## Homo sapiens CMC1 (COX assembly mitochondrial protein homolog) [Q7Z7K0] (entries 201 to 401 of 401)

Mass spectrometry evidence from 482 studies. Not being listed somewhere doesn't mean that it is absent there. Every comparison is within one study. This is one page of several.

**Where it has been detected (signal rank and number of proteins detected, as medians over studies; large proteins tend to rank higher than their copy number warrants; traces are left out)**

- high-grade glioma | #3000 of 4600 (1 study)
- Caco-2 cells | #3200 of 5200 (1 study)
- synovial fibroblasts | #3400 of 6000 (1 study)
- SaOS-2 cells | #3700 of 7000 (1 study)
- RC-K8 cells | #3900 of 7800 (1 study)
- OCI-Ly1 cells | #4000 of 7900 (1 study)
- hTERT RPE-1 cells | #3500 of 6100 (2 studies, 1700 to 5300)
- temporal artery | #2900 of 4200 (1 study)
- SH-SY5Y cells | #3900 of 7500 (9 studies, middle half 3300 to 4400)
- JeKo-1 cells | #3300 of 5500 (1 study)
- trophectoderm-like cells | #4200 of 8600 (1 study)
- RKO cells | #3900 of 7300 (2 studies, 3400 to 4400)
- neural progenitor cells | #3900 of 7500 (2 studies, 3500 to 4300)
- A549-ACE2 cells (Homo sapiens with Severe acute respiratory syndrome coronavirus 2) | #3300 of 5400 (2 studies)
- Ishikawa cells | #3700 of 6800 (1 study)
- gastric cancer cell lines | #3900 of 7500 (1 study)
- LM2 cells | #3800 of 7100 (1 study)
- 293T cells | #4000 of 7600 (1 study)
- retinal pigment epithelium | #3900 of 7100 (1 study)
- OVCAR-8 cells | #3700 of 6300 (2 studies, 2800 to 4500)
- BT-549 cells | #3800 of 7000 (1 study)
- A549 cells (Homo sapiens with Human adenovirus C serotype 5) | #3400 of 5600 (1 study)
- A549-ACE2 cells (Homo sapiens with Severe acute respiratory syndrome-related coronavirus) | #3500 of 5700 (1 study)
- bladder cancer cell lines | #3200 of 4900 (1 study)
- 293T cells (Homo sapiens with Severe acute respiratory syndrome coronavirus 2) | #4100 of 7600 (1 study)
- pericytes | #3800 of 6500 (1 study)
- GAMG cells | #4000 of 7400 (1 study)
- intestinal epithelial cell monolayers | #3500 of 5500 (1 study)
- SK-MEL-28 cells | #4000 of 7000 (2 studies, 1700 to 6200)
- prostate cancer cells | #4400 of 8400 (2 studies, 4200 to 4600)
- HFFF2 cells | #3900 of 6700 (1 study)
- lung | #4200 of 7800 (2 studies, 2700 to 5800)
- U937 cells | #4100 of 7300 (1 study)
- bone marrow mesenchymal stromal cells | #3800 of 5800 (1 study)
- valve interstitial cells | #4300 of 7600 (1 study)
- AML blasts | #3500 of 5000 (1 study)
- SW620 cells | #4200 of 7200 (2 studies, 4100 to 4300)
- colorectal cancer organoids | #3900 of 6200 (1 study)
- Huh7 cells (Homo sapiens with SARS coronavirus) | #4000 of 6500 (1 study)
- GP2d cells | #3900 of 6200 (1 study)
- OE33 cells | #3700 of 5500 (1 study)
- MCF7 and T47D cells | #4300 of 7400 (1 study)
- HFFF-TERT fibroblasts (Homo sapiens with Human betaherpesvirus 5) | #4200 of 7000 (2 studies, 4000 to 4300)
- HAP1 cells | #4300 of 7200 (5 studies, 1800 to 5300)
- BJ-5ta cells | #4000 of 6400 (1 study)
- articular chondrocytes | #4300 of 7200 (1 study)
- MEL202 R625G-DEG cells | #4500 of 7900 (1 study)
- Ramos cells | #4100 of 6600 (1 study)
- VCaP cells | #4200 of 7100 (1 study)
- SD-1 cells | #3800 of 5700 (1 study)
- K029A cells | #4100 of 6600 (1 study)
- U-87 MG cells | #4500 of 7900 (2 studies, 3600 to 5300)
- OCI-AML3 cells | #3900 of 6000 (1 study)
- CD34+ hematopoietic stem/progenitor cells | #4200 of 7000 (1 study)
- DKFZ-BT40 cells | #3800 of 5600 (1 study)
- OV81.2 cells | #4400 of 7200 (1 study)
- Merkel cell carcinoma xenograft tumor (Homo sapiens with Mus musculus) | #5300 of 11000 (1 study)
- leukemic stem/progenitor cells | #4600 of 7800 (1 study)
- cancer cell lines | #4400 of 7300 (1 study)
- ML-2 cells | #4000 of 5800 (1 study)
- liver spheroids | #4000 of 5900 (1 study)
- induced hepatocytes | #4000 of 5900 (1 study)
- LS1034 cells | #4700 of 7900 (1 study)
- SIG-M5 cells | #4000 of 5800 (1 study)
- NALM-6 cells | #4800 of 8100 (1 study)
- PL-21 cells | #4000 of 5700 (1 study)
- QBI-293 cells | #4400 of 7000 (1 study)
- iPSC-derived astrocytes (Homo sapiens with JC polyomavirus) | #4600 of 7600 (1 study)
- mobilized peripheral blood CD34+ cells | #4900 of 8300 (1 study)
- Calu-3 cells | #4600 of 7400 (1 study)
- OCI-AML2 cells | #4200 of 6100 (1 study)
- LS180 cells | #5700 of 11000 (1 study)
- white matter | #4500 of 6900 (1 study)
- glioblastoma cells | #5100 of 8700 (2 studies, 5000 to 5200)
- induced neurons | #4900 of 7800 (2 studies, 2900 to 6900)
- Huh7 cells (Homo sapiens with MERS coronavirus) | #4500 of 6900 (1 study)
- Calu-3 cells (Homo sapiens with Severe acute respiratory syndrome coronavirus 2) | #4700 of 7400 (3 studies, 4600 to 5100)
- AsPC-1 cells | #4500 of 6700 (1 study)
- OECM-1 cells | #4500 of 6700 (1 study)
- SNU-C5 cells | #5000 of 8000 (1 study)
- KYSE-270 cells | #5100 of 8300 (1 study)
- SNU-C5 cells (Homo sapiens with Escherichia coli) | #5400 of 9100 (1 study)
- 1BR3-hTERT cells | #4900 of 7400 (1 study)
- pancreatic tumor | #5300 of 8200 (2 studies, 5300 to 5400)
- kidney tubular epithelial cells | #5600 of 9200 (1 study)
- iPSC-derived retinal pigment epithelium | #5200 of 7600 (1 study)
- prefrontal cortex | #5900 of 8500 (1 study)
- 1321N1 cells | #7400 of 11000 (1 study)

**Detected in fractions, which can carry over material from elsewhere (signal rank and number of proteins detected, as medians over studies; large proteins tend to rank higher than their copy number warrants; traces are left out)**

- MDA-MB-231 cells, membranes | #160 of 4300 (1 study)
- HEK293T cells, mitochondria | #160 of 2700 (2 studies, 140 to 180)
- HEK293 cells, mitochondria | #260 of 3400 (3 studies, 64 to 900)
- Kelly cells, plasma membrane | #560 of 3400 (1 study)
- U2OS cells, mitochondria-enriched membranes | #610 of 3900 (1 study)
- MDA-MB-231 cells, nucleus | #690 of 4600 (1 study)
- HAP1 cells, mitochondria | #580 of 2700 (1 study)
- HCT116 cells, mitochondria | #650 of 2700 (1 study)
- fibroblasts, mitochondria-enriched membranes | #880 of 3100 (1 study)
- IMR-5 cells, plasma membrane | #1300 of 4500 (1 study)

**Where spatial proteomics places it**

- mitochondrion | NCI-H1975 cells, NCI-H2009 cells, Flp-In 293 cells, MRC-5 cells, HEK293 cells, A549 cells

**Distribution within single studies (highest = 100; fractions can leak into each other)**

- LCC2 cells 100, SK-BR-3 cells 87, MCF7 cells 80, BT-549 cells 72, down to HCC1187 cells 54
- T47D cells 100, MCF7 cells 92, HCC1143 cells 83, HCC38 cells 76, down to MDA-MB-157 cells 52
- MCF7 cells 100, T47D cells 62, HCC1937 cells 35, BT-20 cells 26, down to MDA-MB-415 cells 1
- G-361 cells 100, SK-MEL-3 cells 84, SK-MEL-1 cells 76, SH-4 cells 57, down to A375 cells 40
- Kasumi-10 cells 100, COG-LL-402h cells 88, COG-LL-394h cells 87, TALL-104 cells 82, down to HPB-ALL cells 27
- Jurkat cells 100, HEK293T cells 90, SK-N-AS cells 66, CAL-33 cells 38
- HepG2 cells 100, SNU-387 cells 89, HuH-6 cells 70, HLE cells 69, down to PH5CH hepatocytes 30
- HepG2 cells 100, SNU-387 cells 88, Huh-6 cells 70, HLE cells 70, down to PH5CM-LTb1 cells 26
- fractions of MDA-MB-231 cells: motile vesicles 100, blebbisomes 48, large extracellular vesicles 10, small extracellular vesicles 2

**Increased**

- human 1BR3-hTERT immortalized fibroblasts | 6 Gy irradiation (48 h) vs untreated, in PBRM1 knockout cells | 1.4× (n=2)
- human 22Rv1 prostate cancer cells vs human RWPE-1 benign prostate epithelial cells | 22Rv1 prostate cancer cells vs benign RWPE-1 cells, both in MEM | 2.7× (n=3)
- human A375 melanoma cells | vemurafenib (24 h) vs untreated | 1.7× (n=3)
- human A549 cells | PR8 wild-type influenza A virus infection vs mock | 2× (n=6)
- primary B cells isolated from human peripheral blood and cultured | EBV infection (2 days) vs uninfected | 1.7× (n=3)
- primary B cells isolated from human peripheral blood and cultured | EBV infection (4 days) vs uninfected | 2.5× (n=3)
- primary B cells isolated from human peripheral blood and cultured | EBV infection (7 days) vs uninfected | 2.7× (n=3)
- primary B cells isolated from human peripheral blood and cultured | EBV infection (14 days) vs uninfected | 2.7× (n=3)
- primary B cells isolated from human peripheral blood and cultured | EBV infection (28 days) vs uninfected | 2.6× (n=3)
- cultured human cells | STM METTL3 inhibitor vs DMSO | 1.4× (n=4)
- patient-derived GNS166 glioma stem cells cultured as adherent neural stem cell cultures | 5 µM FRB44 vs untreated | 1.8× (n=4)
- patient-derived GNS166 glioma stem cells cultured as adherent neural stem cell cultures | 5 µM FRB56 vs untreated | 2.1× (n=4)
- human GSC456 glioblastoma stem cells | YRDC knockdown vs control knockdown, both in high threonine medium | 2.1× (n=4)
- acid-extracted nuclear proteins from human H9 embryonic stem cells | passage 9 of conversion vs primed hESCs | 5.3× (n=4)
- human HCC827 lung adenocarcinoma cells | gefitinib-resistant HCC827/GR vs parental HCC827 | 1.6× (n=3)
- human FreeStyle 293-F (HEK293) suspension cells | AAV5 triple transfection (72 h) vs mock transfection | 1.6× (n=3)
- human Hep3B hepatoma cells with endogenous PNPLA3 (HiBiT-tagged) | PNPLA3-I148M vs wild-type PNPLA3 | 1.4× (n=8)
- human HFF-1 foreskin fibroblasts | HCMV infection (72 h) vs mock, in wild-type cells | 2.6× (n=4)
- human HMC3 microglial cells | narciclasine (24 h) vs DMSO | 1.7× (n=3)
- human HMC3 microglial cells | Torin2 (24 h) vs DMSO | 1.8× (n=3)
- human HT29 colorectal cancer cells | PHD2 and GSTP1 double knockout vs control | 1.6× (n=3)
- human IMR90 lung fibroblasts | replicative senescence vs proliferative cells | 2.6× (n=4)
- day-12 induced neurons derived from human H9 embryonic stem cells | ATG12 knockout vs wild type | 1.3× (n=3)
- human iPSC-derived cardiomyocytes | day 60 vs day 5 of maturation, wild type | 3× (n=3)
- human iPSC-derived cardiomyocytes | day 60 vs day 5 of maturation, cTnC D65A mutant | 2.8× (n=3)
- human KOLF2.1J iPSCs differentiated into neurons in culture | day 7 of neuronal differentiation vs undifferentiated iPSCs | 1.7× (n=5)
- human Ff-I01 iPSCs differentiated into hepatocyte-like cells in 2D culture | day 7 of differentiation vs day 0 iPSCs | 1.5× (n=3)
- human Ff-I01 iPSCs differentiated into hepatocyte-like cells in 2D culture | day 11 of differentiation vs day 0 iPSCs | 1.5× (n=3)
- human Ff-I01 iPSCs differentiated into hepatocyte-like cells in 2D culture | day 13 of differentiation vs day 0 iPSCs | 1.9× (n=3)
- human Ff-I01 iPSCs differentiated into hepatocyte-like cells in 2D culture | day 17 of differentiation vs day 0 iPSCs | 3× (n=2)
- human Ff-I01 iPSCs differentiated into hepatocyte-like cells in 2D culture | day 21 of differentiation vs day 0 iPSCs | 2.2× (n=3)
- human LNCaP prostate cancer cells vs human RWPE-1 benign prostate epithelial cells | LNCaP prostate cancer cells vs benign RWPE-1 cells, both in MEM | 6.2× (n=3)
- human MCF7 breast cancer cells | miR-200c knockout vs wild type, both treated with 5 µM doxorubicin for 6 h | 2.4× (n=3)
- mitochondria isolated from human MCF-7 cells | hypoxia (1% O2) vs normoxia | 2.4×
- human MCF-7 breast cancer cells | 3T3-L1A-derived extracellular vesicles (2 µg/ml, 48 h) vs untreated | 1.6× (n=9)
- human MCF7 breast cancer cells | long-term estrogen-deprived (LTED) vs parental, both serum-starved and unstimulated | 2× (n=3)
- human MCF7 breast cancer cells | long-term estrogen-deprived (LTED) cells in their own estrogen-free medium vs parental cells in normal medium | 1.7× (n=3)
- human MCF7 breast cancer cells | tamoxifen-resistant (TAMR) cells with 4-hydroxytamoxifen vs parental cells in normal medium | 1.6× (n=3)
- human MCF7 breast cancer cells | long-term estrogen deprivation vs parental regular medium | 1.6× (n=3)
- human MDA-MB-231 breast cancer cells | palbociclib (7 days) vs DMSO, in serum-containing medium | 1.7× (n=2)
- human MDA-MB-231 breast cancer cells | palbociclib (7 days) vs DMSO, serum-free medium for the last 24 h | 1.8× (n=3)
- human OVCAR-8 ovarian cancer cells | ATG9A knockout vs sgGAL4 control | 1.5× (n=3)
- pancreatic cells differentiated in vitro from human embryonic stem cell line HUES8 | day 59 duct-like organoids vs day 13 pancreatic progenitors | 2.2× (n=3)
- human PC3 prostate cancer cells vs human RWPE-1 benign prostate epithelial cells | PC3 prostate cancer cells vs benign RWPE-1 cells, both in MEM | 2.9× (n=3)
- human SH-SY5Y neuroblastoma cells | retinoic acid in 10% FBS for 6 days vs undifferentiated | 3.1× (n=3)
- human SH-SY5Y neuroblastoma cells | retinoic acid then retinoic acid plus TPA in 10% FBS for 6 days vs undifferentiated | 2.6× (n=3)
- human SH-SY5Y neuroblastoma cells | retinoic acid in 3% FBS for 6 days vs undifferentiated | 2.4× (n=3)
- human SH-SY5Y neuroblastoma cells | differentiation for 10 days vs undifferentiated, wild type | 1.7× (n=3)
- human SW620 colorectal adenocarcinoma cells vs human SW480 colorectal adenocarcinoma cells | SW620 vs SW480 cells | 1.5× (n=3)
- PMA-differentiated human THP-1 macrophages vs human THP-1 cells | PMA-differentiated M0 macrophages vs undifferentiated THP-1 monocytes | 1.8× (n=3)
- human UM-Chor1 chordoma cells expressing Cas9 | TBXT-inhibiting DARPin D4 vs control DARPin E3_5, both with non-targeting sgRNA | 1.6× (n=3)

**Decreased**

- human 22Rv1 prostate cancer cells | PeS-9 (4 µM, 48 h) vs DMSO vehicle | 1.9× (n=3)
- differentiated polarized monolayers of human ARPE-19 cells | LPS (24 h) vs untreated | 1.4× (n=3)
- ascending colon biopsies from pediatric patients | ulcerative colitis affected area vs control | 2.7× (n=30)
- human C3A hepatocellular carcinoma cells | 3D culture vs 2D culture | 1.7× (n=3)
- human Calu-3 cells | SARS-CoV-2 infection (24 h) vs mock | 1.3× (n=3)
- cultured human cancer cells | IMT1 (96 h) vs untreated | 2.2× (n=5)
- mitochondria isolated from cultured human cells | STOML2 knockout vs wild type | quantified only in wild type (n=3)
- left ventricular myocardium of adult women | non-peripartum cardiomyopathy vs healthy donors | 1.4× (n=4)
- mitochondria isolated from human HEK293 cells | GTPBP8 knockout vs wild type | 2.8× (n=3)
- human HEK293T cells | MG132 vs DMSO in complete medium | 1.8× (n=4)
- human HEK293T cells | MLN4924 vs DMSO in complete medium | 1.8× (n=4)
- human HEK293T cells | MG132 vs DMSO in cysteine-free medium | 1.9× (n=4)
- human HEK293T cells | MLN4924 vs DMSO in cysteine-free medium | 1.5× (n=4)
- human HepG2 cells | PRMT6 knockout vs none, both in JMJD5 knockout cells | 1.6× (n=3)
- human HT-1080 fibrosarcoma cells | elesclomol with CuCl2 vs vehicle (DMSO) | 2.3× (n=3)
- human K029A melanoma cells | chronic BRAF-inhibitor resistant vs parental, both DMSO-treated | 1.4× (n=3)
- human K562 cells stably transduced with a lentiviral vector | LIN28A overexpression vs empty vector | 1.6× (n=3)
- human K562 cells | 10-fold excess cysteine vs complete medium (24 h) | 1.9× (n=4)
- human LNCaP cells | compound T (48 h) vs DMSO | 1.6× (n=3)
- early-stage non-small cell lung cancer tumours | large cell neuroendocrine carcinoma vs adenocarcinoma | 1.4× (n=10)
- human NCI-H510 small cell lung cancer cells with doxycycline-inducible ONECUT2 | ONECUT2 induction with doxycycline vs uninduced | 1.6× (n=4)
- human ReNcell neural stem cells differentiated into neurons | day 8 vs day 0 of neuronal induction, 3D culture | 1.6× (n=2)
- human ReNcell neural stem cells differentiated into neurons | day 18 vs day 0 of neuronal induction, 3D culture | 1.8× (n=2)
- in vitro differentiated human SGBS adipocytes | 10 µM TBBPA vs DMSO (8 days) | 5.3× (n=4)
- in vitro differentiated human SGBS adipocytes | 10 µM TCBPA vs DMSO (8 days) | 1.9× (n=4)
- human SH-SY5Y neuroblastoma cells | differentiated vs undifferentiated, wild type | 1.8× (n=3)
- human SK-N-BE2 neuroblastoma cells expressing Cas9 | MPP8 knockout vs non-targeting control | quantified only in NTC control (n=3)
- human WERI-RB1 retinoblastoma cells | etoposide-resistant WERI-ETOR vs parental WERI-RB1 | 2.8× (n=5)

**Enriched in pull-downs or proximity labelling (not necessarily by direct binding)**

- anti-HA pull-downs from human A549 cells expressing HA-tagged viral proteins | HA-SARS-CoV ORF9b pull-down vs control pull-down | 3.6× (n=4)
- His-PARP10 pull-downs from human HCT116 cell lysate | PARP10 pull-down vs control pull-down | 2.2× (n=4)
- anti-FLAG pull-downs from human HEK293 cells | COX4-FLAG pull-down vs untagged control | quantified only in COX4-FLAG WT (n=3)
- antibody-guided proximity-labeling pull-downs from human HEK293T cells | anti-SSBP1 antibody vs control IgG | quantified only in SSBP1 antibody (n=3)
- antibody-guided proximity-labeling pull-downs from human HEK293T cells | anti-TOMM20 antibody vs control IgG | 11× (n=3)
- anti-FLAG pull-downs from mitochondria of human HEK293T cells | TOMM22-FLAG pull-down vs empty vector pull-down, both after tBu-PhoX crosslinking | 4.3× (n=5)
- anti-His pull-downs from human HEK293T Flp-In T-REx cells after DSP cross-linking and digitonin lysis | AFG3L2-His pull-down vs cells without His-tagged bait | 7.5× (n=4)
- anti-His pull-downs from human HEK293T Flp-In T-REx cells after DSP cross-linking and digitonin lysis | AFG3L2 E408Q-His pull-down vs cells without His-tagged bait | 5.8× (n=4)

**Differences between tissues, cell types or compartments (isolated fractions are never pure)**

- Homo sapiens CD4+ T cells | membrane/organelle fraction vs cytosol, resting cells | 7.7× higher (n=3)
- Homo sapiens | hepatic stellate cells vs hepatocytes | 2.8× lower (n=3)
- Homo sapiens | HepG2 cells vs PH5CH hepatocytes | 3.3× higher (n=3)
- Homo sapiens | liver sinusoidal endothelial cells vs hepatocytes | 3.8× lower (n=3)
- extracellular vesicles from human MDA-MB-231 breast cancer cells | MoVes vs small EVs | 49× higher (n=3)
- human neural stem cells | nucleus vs whole cell input | 2.6× lower (n=4)